**CRTC3 CREB-regulated transcription coactivator 3, Homo sapiens [Q6UUV7]**

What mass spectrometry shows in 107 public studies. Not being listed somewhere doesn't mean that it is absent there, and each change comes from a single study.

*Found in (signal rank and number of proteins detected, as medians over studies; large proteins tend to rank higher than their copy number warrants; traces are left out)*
- skin-derived mast cells: rank 1300 of 4100 (1 study)
- blastocyst: rank 1600 of 5800 (1 study)
- Kasumi-1 cells: rank 1800 of 4500 (1 study)
- LM3 cells: rank 2000 of 5300 (1 study)
- mesenchymal stem cells: rank 2400 of 7500 (1 study)
- jejunal enteroids: rank 2400 of 6700 (1 study)
- BeWo b30 cells: rank 2200 of 4000 (1 study)
- naive T cells: rank 2500 of 5400 (1 study)
- CD34+ hematopoietic stem/progenitor cells: rank 3000 of 7000 (1 study)
- spleen: rank 2100 of 3200 (1 study)
- motor cortex: rank 2100 of 3000 (1 study)
- jejunal mucosa: rank 3100 of 6400 (1 study)
- memory T cells: rank 2900 of 5500 (1 study)
- peripheral blood mononuclear cells: rank 3200 of 5900 (1 study)
- D283 Med cells: rank 4200 of 9600 (1 study)
- LX-2 cells: rank 3700 of 7300 (2 studies, 2900 to 4500)
- iPSC-derived retinal pigment epithelium: rank 3900 of 7600 (1 study)
- Merkel cell carcinoma xenograft tumor (Homo sapiens with Mus musculus): rank 4700 of 11000 (1 study)
- DAOY cells: rank 4000 of 7000 (1 study)
- monocyte-derived macrophages: rank 3600 of 5700 (1 study)
- colorectal tumor: rank 5000 of 10000 (1 study)
- THP-1 cells: rank 3600 of 5300 (2 studies, 3100 to 4200)
- HEK293 cells: rank 4400 of 7700 (5 studies, 3800 to 4600)
- SUM159PT cells: rank 4100 of 6400 (1 study)
- HCT116 cells: rank 4800 of 8800 (2 studies, 3700 to 5900)
- head and neck squamous cell carcinoma tumor: rank 4900 of 9200 (1 study)
- pancreatic tumor: rank 4700 of 8200 (2 studies, 4500 to 4900)
- SEM cells: rank 4800 of 8100 (1 study)
- ovarian tumor: rank 4700 of 7300 (1 study)
- induced neurons: rank 5000 of 8000 (2 studies, 3800 to 6100)
- SNU-C5 cells: rank 5000 of 8000 (1 study)
- RKO cells: rank 4800 of 7100 (2 studies, 4700 to 4900)
- Flp-In 293 cells: rank 5000 of 7700 (1 study)
- U2OS cells: rank 5500 of 9300 (2 studies, 4900 to 6200)
- Jurkat cells: rank 5300 of 8400 (2 studies)
- HAP1 cells: rank 5000 of 7600 (1 study)
- A2780 cells: rank 4900 of 7300 (1 study)
- U937 cells: rank 4900 of 7300 (1 study)
- SH-SY5Y cells: rank 5300 of 8400 (2 studies, 4600 to 5900)
- SNU-C5 cells (Homo sapiens with Escherichia coli): rank 5500 of 9100 (1 study)
- A549 cells: rank 5200 of 8000 (2 studies, 4800 to 5500)
- HEK293T cells: rank 5200 of 8100 (5 studies, 3200 to 6200)
- MDA-MB-468 cells: rank 6000 of 11000 (1 study)
- LS180 cells: rank 6100 of 11000 (1 study)
- foreskin fibroblasts: rank 5500 of 9000 (1 study)
- THP-1 macrophages: rank 4900 of 7100 (1 study)
- SK-N-BE(2) cells: rank 5100 of 7600 (1 study)
- HMy2.C1R cells: rank 5200 of 7700 (1 study)
- THP-1 macrophages (Homo sapiens with Vaccinia virus): rank 5000 of 7200 (1 study)
- Huh7 cells: rank 6200 of 11000 (1 study)
- MAST109 cells: rank 5800 of 8700 (1 study)
- COR-L24 cells: rank 5700 of 8500 (1 study)
- 1321N1 cells: rank 6500 of 11000 (1 study)
- Mast97 cells: rank 6000 of 8700 (1 study)
- embryoid bodies: rank 6100 of 9000 (1 study)
- SK-MEL-28 cells: rank 6900 of 11000 (1 study)
- lymphoma cell lines: rank 6400 of 9100 (1 study)

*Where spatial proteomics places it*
- nucleus: U2OS cells, NCI-H1568 cells, NCI-H1975 cells, Flp-In 293 cells

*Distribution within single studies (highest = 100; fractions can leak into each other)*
- haematopoietic and lymphoid cancer cell lines 100, bone cancer cell lines 62, stomach cancer cell lines 57, large intestine cancer cell lines 56, down to biliary tract cancer cell lines 22
- HCC1569 cells 100, HCC1187 cells 86, HCC70 cells 84, MCF7 cells 72, down to BT-549 cells 46

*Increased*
- vemurafenib (24 h) vs untreated — human A375 melanoma cells — 1.7x (n=3)
- TGS1 knockdown vs control shRNA — human acute myeloid leukaemia cells — quantified only in TGS1 knockdown (n=3)
- cortical organoids (IDMA medium) vs undifferentiated iPSCs — 10-week cortical organoids differentiated from human induced pluripotent stem cells vs human induced pluripotent stem cells (UCLiOO017-A-1 line) — quantified only in IDMA organoid (n=3)
- embryoid body differentiation vs undifferentiated stem cells — embryoid bodies differentiated from human H9 embryonic stem cells vs human H9 embryonic stem cells — 1.3x (n=3)
- embryoid body differentiation vs undifferentiated stem cells — embryoid bodies differentiated from human HS980 embryonic stem cells vs human HS980 embryonic stem cells — 1.6x (n=3)
- doxycycline-induced EWSR1-FLI1 knockdown vs untreated — human EW-7 Ewing sarcoma cells with doxycycline-inducible EWSR1-FLI1 shRNA — 1.6x (n=3)
- Sendai virus infection vs uninfected — subcellular fractions of human fibroblast cells — 1.8x (n=3)
- Sendai virus (8 h) vs uninfected — human fibroblast cells — 1.3x (n=2)
- MG132 (from 2 h after infection) vs no MG132, in vaccinia virus infection at 12 h — human HFFF-TERT fibroblasts — 1.4x (n=3)
- iPSC-derived endothelial cells (day 21) vs undifferentiated iPSCs — human iPSC-derived endothelial cells vs human induced pluripotent stem cells — quantified only in iEC (n=3)
- day 13 of differentiation vs day 0 iPSCs — human Ff-I01 iPSCs differentiated into hepatocyte-like cells in 2D culture — 2.8x (n=3)
- day 17 of differentiation vs day 0 iPSCs — human Ff-I01 iPSCs differentiated into hepatocyte-like cells in 2D culture — 2.5x (n=2)
- EZH2 inhibitor vs DMSO — human OCI-Ly18 diffuse large B cell lymphoma cells — 1.6x (n=4)
- DOT1L inhibitor plus EZH2 inhibitor vs DMSO — human OCI-Ly8 diffuse large B cell lymphoma cells — 1.5x (n=4)
- day 59 duct-like organoids vs day 13 pancreatic progenitors — pancreatic cells differentiated in vitro from human embryonic stem cell line HUES8 — 2.8x (n=3)
- day 3 vs day 0 of neuronal induction, 2D culture — human ReNcell neural stem cells differentiated into neurons — 1.5x (n=2)
- day 8 vs day 0 of neuronal induction, 2D culture — human ReNcell neural stem cells differentiated into neurons — 1.7x (n=2)
- differentiated vs undifferentiated, wild type — human SH-SY5Y neuroblastoma cells — 1.7x (n=3)
- differentiation for 10 days vs undifferentiated, wild type — human SH-SY5Y neuroblastoma cells — 1.7x (n=3)
- 2% DMSO vs N2B27 medium without DMSO — human naive pluripotent stem cells differentiated in 2D culture toward trophectoderm — 1.7x

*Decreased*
- adrenocortical tumour vs normal adrenal tissue — adrenal gland tissue from children — 2x (n=32)
- EBV infection (2 days) vs uninfected — primary B cells isolated from human peripheral blood and cultured — 1.7x (n=3)
- EBV infection (4 days) vs uninfected — primary B cells isolated from human peripheral blood and cultured — 2.1x (n=3)
- EBV infection (7 days) vs uninfected — primary B cells isolated from human peripheral blood and cultured — 1.9x (n=3)
- EBV infection (14 days) vs uninfected — primary B cells isolated from human peripheral blood and cultured — 2x (n=3)
- EBV infection (28 days) vs uninfected — primary B cells isolated from human peripheral blood and cultured — 1.7x (n=3)
- chronic heat stress 39 °C for 4 days vs 37 °C, wild type — human HEK293T cells — 1.7x (n=3)
- NDUFS2 knockout vs wild type — human HEK293T cells — 1.5x (n=3)
- miR-34a vs negative control siRNA — human HEK293T cells — 1.5x (n=5)
- abasic-modified miR-34a vs negative control siRNA — human HEK293T cells — 1.3x (n=5)
- MG132 vs DMSO in complete medium — human HEK293T cells — 1.6x (n=4)
- iPSC 201B7 vs parental dermal fibroblasts — human induced pluripotent stem cells 201B7 vs human dermal fibroblasts HDF1388 in culture — 8.2x (n=3)
- apical-out suspension culture vs Matrigel culture, both in differentiation medium for 6 days — human jejunal enteroids derived from adult stem cells — 3.1x (n=4)
- chronic BRAF-inhibitor resistant vs parental, both DMSO-treated — human K029A melanoma cells — 2.9x (n=3)
- imatinib-resistant ImR vs parental K562, both drug-free — human K562 chronic myeloid leukemia cells and their imatinib-resistant derivative ImR — 2.8x (n=4)
- doxycycline-induced EWSR1-FLI1 knockdown vs untreated — human RD-ES Ewing sarcoma cells with doxycycline-inducible EWSR1-FLI1 shRNA — 1.5x (n=3)
- 10 µM TBBPA vs DMSO (8 days) — in vitro differentiated human SGBS adipocytes — 2.5x (n=4)

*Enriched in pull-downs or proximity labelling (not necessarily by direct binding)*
- HA-miniTurboID-DPP9 S730A pull-down vs cells without bait, both with thapsigargin — streptavidin pull-downs of biotinylated proteins from human HEK293 DPP9 knockout Flp-In T-REx cells — 11x (n=2)
- BioID-Myc-EYA4 pull-down vs BioID-Myc alone — streptavidin pull-downs of biotinylated proteins from human HEK293T cells expressing BioID-Myc constructs — 3.5x (n=4)
- TRMT112-BirA* pull-down vs BirA* alone — BioID streptavidin pull-downs from human HEK293T cells — 3.2x (n=5)
- TRMT112-BirA* pull-down vs eGFP-BirA* — BioID streptavidin pull-downs from human HEK293T cells — 3.8x (n=5)
- BirA-TAZ pull-down vs BirA empty — streptavidin BioID pull-downs from human LX-2 hepatic stellate cells — quantified only in BirA-TAZ (n=3)
- FLAG-GFP PPP2R1A pull-down vs FLAG-GFP alone — FLAG-GFP tandem affinity purifications from human MCF10A cells — quantified only in MCF10A PPP2R1A (n=3)

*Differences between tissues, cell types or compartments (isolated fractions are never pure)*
- nucleus vs cytosol, resting cells — Homo sapiens CD4+ T cells — 3.2x lower (n=3)
- membrane/organelle fraction vs cytosol, resting cells — Homo sapiens CD4+ T cells — 2.4x lower (n=3)

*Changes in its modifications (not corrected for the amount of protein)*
- S164 phosphorylation (Q6UUV7): 4 days vs 0 min of differentiation — human pluripotent stem cells differentiating into cerebral organoids — 1.7x higher (n=4)
- S164 phosphorylation (Q6UUV7): 8 days vs 0 min of differentiation — human pluripotent stem cells differentiating into cerebral organoids — 2.4x higher (n=4)
- S329 phosphorylation (Q6UUV7): CRP-XL (10 µg/ml, 5 min) vs resting — washed blood platelets from healthy adult volunteers — 1.8x lower (n=5)
- S329 phosphorylation (Q6UUV7): 10% serum (10 min) vs untreated — human HaCaT cells — 3x lower (n=4)
- S329 phosphorylation (Q6UUV7): glucagon vs vehicle — human hepatocellular carcinoma cells, phosphopeptide-enriched — 3.1x lower (n=4)
- S329 phosphorylation (Q6UUV7): monkeypox virus infection (12 h) vs mock — human foreskin fibroblast HFF-1 cells — 3.2x lower (n=5)
- S329 phosphorylation (Q6UUV7): monkeypox virus infection (24 h) vs mock — human foreskin fibroblast HFF-1 cells — 3.9x lower (n=5)
- S329 phosphorylation (Q6UUV7): activation for 18 h vs unstimulated — human Jurkat T cells — 2.6x lower (n=3)
- S329 phosphorylation (Q6UUV7): 10% serum (10 min) vs untreated — human MIA PaCa-2 cells — 2.1x lower (n=4)
- S329 phosphorylation (Q6UUV7): cisplatin for 24 h vs untreated, V5-CT45 cells — human OVCAR5 ovarian cancer cells — quantified only in CT45 cisplatin 24h (n=4)
- S329 phosphorylation (Q6UUV7): SCF (8 min) vs untreated — human skin-derived mast cells cultured from skin — 1.9x lower (n=3)
- S329 phosphorylation (Q6UUV7): SCF (30 min) vs untreated — human skin-derived mast cells cultured from skin — 2x lower (n=3)
- S329 phosphorylation (Q6UUV7): SCF (8 min) vs untreated — human skin-derived mast cells cultured from foreskin tissue — 1.9x lower (n=3)
- S329 phosphorylation (Q6UUV7): SCF (30 min) vs untreated — human skin-derived mast cells cultured from foreskin tissue — 2x lower (n=3)
- S329 phosphorylation (Q6UUV7): 8 days vs 0 min of differentiation — human pluripotent stem cells differentiating into cerebral organoids — 2x higher (n=4)
- S329 phosphorylation (Q6UUV7): LB-100 (4 µM, 12 h) vs untreated — human SW-480 colorectal adenocarcinoma cells — 1.5x lower (n=4)
- S329 and/or S332 phosphorylation (Q6UUV7): 2 µM rosiglitazone vs solvent control — differentiated human SGBS adipocytes at day 12 — 1.5x lower (n=4)
- S329 and/or S332 phosphorylation (Q6UUV7): differentiated adipocytes (solvent) vs preadipocytes — differentiated human SGBS adipocytes at day 12 vs human SGBS preadipocytes — 6.2x higher (n=4)
- S370 phosphorylation (Q6UUV7): 10% serum (10 min) vs untreated — human HaCaT cells — 3x lower (n=4)
- S370 phosphorylation (Q6UUV7): activation for 6 h vs unstimulated — human Jurkat T cells — 1.8x lower (n=3)
- S370 phosphorylation (Q6UUV7): activation for 18 h vs unstimulated — human Jurkat T cells — 1.9x lower (n=3)
- S370 phosphorylation (Q6UUV7): 10% serum (10 min) vs untreated — human MIA PaCa-2 cells — 1.9x lower (n=4)
- S370 phosphorylation (Q6UUV7): ZNF217 knockout vs wild type — human RC-K8 lymphoma cell clones — 2.1x higher (n=4)
- S370 phosphorylation (Q6UUV7): DYRK1B-SFB overexpression (doxycycline, 36 h) vs DYRK1B control line — human RPE1 epithelial cells — 2.8x higher (n=2)
- S370 phosphorylation (Q6UUV7): 8 days vs 0 min of differentiation — human pluripotent stem cells differentiating into cerebral organoids — 1.9x higher (n=4)
- S373 phosphorylation (Q6UUV7): 8 days vs 0 min of differentiation — human pluripotent stem cells differentiating into cerebral organoids — 2.5x higher (n=4)
- S391 phosphorylation (Q6UUV7): glucagon vs vehicle — human hepatocellular carcinoma cells, phosphopeptide-enriched — 2.2x lower (n=4)
- S391 phosphorylation (Q6UUV7): SCF (8 min) vs untreated — human skin-derived mast cells cultured from skin — quantified only in SCF 8 min (n=3)
- S396 phosphorylation (Q6UUV7): 10% serum (10 min) vs untreated — human cardiac myocytes (HCM) in culture — 1.7x higher (n=4)
- S396 phosphorylation (Q6UUV7): 10% serum (10 min) vs untreated — human DLD-1 cells — 3.1x higher (n=4)
- S396 phosphorylation (Q6UUV7): 10% serum (10 min) vs untreated — human ML-1 cells — 2.7x higher (n=4)
- S396 phosphorylation (Q6UUV7): SCF (8 min) vs untreated — human skin-derived mast cells cultured from skin — quantified only in SCF 8 min (n=3)
- S4 phosphorylation (Q6UUV7): 10% serum (10 min) vs untreated — human cardiac myocytes (HCM) in culture — 2x lower (n=4)
- S4 phosphorylation (Q6UUV7): 10% serum (10 min) vs untreated — human HaCaT cells — 2.1x lower (n=4)
- S4 phosphorylation (Q6UUV7): SCF (8 min) vs untreated — human skin-derived mast cells cultured from skin — 2.4x lower (n=3)
- S4 phosphorylation (Q6UUV7): SCF (30 min) vs untreated — human skin-derived mast cells cultured from skin — 2.9x lower (n=3)
- S4 phosphorylation (Q6UUV7): SCF (8 min) vs untreated — human skin-derived mast cells cultured from foreskin tissue — 2.4x lower (n=3)
- S4 phosphorylation (Q6UUV7): SCF (30 min) vs untreated — human skin-derived mast cells cultured from foreskin tissue — 2.9x lower (n=3)
- S410 phosphorylation (Q6UUV7): 10% serum (10 min) vs untreated — human cardiac myocytes (HCM) in culture — 1.5x higher (n=4)
- S410 phosphorylation (Q6UUV7): 10% serum (10 min) vs untreated — human ML-1 cells — 60x higher (n=4)
- S413 phosphorylation (Q6UUV7): 10% serum (10 min) vs untreated — human BT-474 cells — 590x higher (n=4)
- S413 phosphorylation (Q6UUV7): 10% serum (10 min) vs untreated — human ML-1 cells — 61x lower (n=4)
- S413 phosphorylation (Q6UUV7): trametinib (1 µM, 2 h) vs DMSO — human WM239a melanoma cells stably expressing BRAF V600E — 3.5x lower (n=4)
- S443 phosphorylation (Q6UUV7): SCF (8 min) vs untreated — human skin-derived mast cells cultured from skin — 11x higher (n=3)
- S443 phosphorylation (Q6UUV7): SCF (30 min) vs untreated — human skin-derived mast cells cultured from skin — 11x higher (n=3)
- S443 phosphorylation (Q6UUV7): SCF (8 min) vs untreated — human skin-derived mast cells cultured from foreskin tissue — 11x higher (n=3)
- S443 phosphorylation (Q6UUV7): SCF (30 min) vs untreated — human skin-derived mast cells cultured from foreskin tissue — 11x higher (n=3)
- S62 phosphorylation (Q6UUV7): CT45 siRNA vs control siRNA, carboplatin — human 59M ovarian cancer cells — 2.8x lower (n=4)
- S62 phosphorylation (Q6UUV7): prostaglandin E2 vs untreated — human primary CD8+ T cells — 3.1x lower (n=5)
- S62 phosphorylation (Q6UUV7): 10% serum (10 min) vs untreated — human HaCaT cells — 2.2x lower (n=4)
- S62 phosphorylation (Q6UUV7): calcium ionophore-derived EVs (30 min) vs PBS — human HMEC-1 microvascular endothelial cells — 1.8x lower (n=3)
- S62 phosphorylation (Q6UUV7): activation for 15 min vs unstimulated — human Jurkat T cells — 1.6x lower (n=3)
- S62 phosphorylation (Q6UUV7): activation for 6 h vs unstimulated — human Jurkat T cells — 2.1x lower (n=3)
- S62 phosphorylation (Q6UUV7): activation for 18 h vs unstimulated — human Jurkat T cells — 2.2x lower (n=3)
- S62 phosphorylation (Q6UUV7): long-term estrogen-deprived (LTED) vs parental, both serum-starved and unstimulated — human MCF7 breast cancer cells — 8.6x higher (n=3)
- S62 phosphorylation (Q6UUV7): tamoxifen-resistant (TAMR) vs parental, both serum-starved and unstimulated — human MCF7 breast cancer cells — 4x higher (n=3)
- S62 phosphorylation (Q6UUV7): MRTX1257 (24 h) vs DMSO — human MIA PaCa-2 pancreatic cancer cells — 1.5x higher (n=4)
- S62 phosphorylation (Q6UUV7): 10% serum (10 min) vs untreated — human MIA PaCa-2 cells — 1.9x lower (n=4)
- S62 phosphorylation (Q6UUV7): vvDD-IL2 vaccinia virus infection vs mock — human PANC-1 pancreatic carcinoma cells — 1.3x lower (n=4)
- S62 phosphorylation (Q6UUV7): ZNF217 knockout vs wild type — human RC-K8 lymphoma cell clones — 2.2x higher (n=4)
- S62 phosphorylation (Q6UUV7): okadaic acid vs untreated — human retinal pigment epithelial cells — 2x higher (n=3)
- S62 phosphorylation (Q6UUV7): 2 µM rosiglitazone vs solvent control — differentiated human SGBS adipocytes at day 12 — 4.7x higher (n=4)
- S62 phosphorylation (Q6UUV7): 8 days vs 0 min of differentiation — human pluripotent stem cells differentiating into cerebral organoids — 1.9x higher (n=4)
- S62 phosphorylation (Q6UUV7): lipid-tethered Siglec-9 glycopolypeptide vs vehicle, both with LPS for 5 min — CMAS knockout THP-1 macrophages stimulated with LPS — 1.5x lower (n=3)
- T394 phosphorylation (Q6UUV7): 10% serum (10 min) vs untreated — human DLD-1 cells — 4.3x higher (n=4)
- Y448 phosphorylation (Q6UUV7): 10% serum (10 min) vs untreated — human cardiac myocytes (HCM) in culture — 2.3x higher (n=4)
- Y448 phosphorylation (Q6UUV7): 10% serum (10 min) vs untreated — human ML-1 cells — 2.2x higher (n=4)